# SM 39:1;2O

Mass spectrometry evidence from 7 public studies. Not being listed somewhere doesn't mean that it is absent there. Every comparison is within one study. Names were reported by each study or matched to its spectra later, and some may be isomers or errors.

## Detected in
liver (Mus musculus) | 2 studies
whole body (Haemonchus contortus) | 1 study
intestinal lumen (Homo sapiens) | 1 study
stool (Homo sapiens) | 1 study
adipose tissue (Mus musculus) | 1 study
lung (Mus musculus) | 1 study

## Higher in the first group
high fat diet vs control diet, in Chchd10 S55L mutant mice — serum of 250-day-old female mice — 1.6× (n=6)

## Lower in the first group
chronic 10% CCl4 vs olive oil control — liver of adult male mice — 2.1× (n=6)